Title: PF3D7_1237400 Hydrolase, putative, Plasmodium falciparum

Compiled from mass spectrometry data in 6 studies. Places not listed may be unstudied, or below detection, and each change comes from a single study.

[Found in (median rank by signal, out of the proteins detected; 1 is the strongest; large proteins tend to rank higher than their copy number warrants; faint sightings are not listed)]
- stage V gametocytes; no. 860 of 2300 (1 study)
- cultured cells (Plasmodium falciparum with Homo sapiens); no. 1400 of 2600 (1 study)
- cultured cells; no. 1800 of 3900 (2 studies, 1300 to 2200)
- asexual blood stage (Plasmodium falciparum with Homo sapiens); no. 2200 of 5900 (1 study)
- gametocytes; no. 2800 of 4300 (1 study)

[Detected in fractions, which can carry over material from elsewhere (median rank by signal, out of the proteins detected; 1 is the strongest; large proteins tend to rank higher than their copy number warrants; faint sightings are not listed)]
- gametocytes, 25-35% sucrose fraction; no. 240 of 1600 (1 study)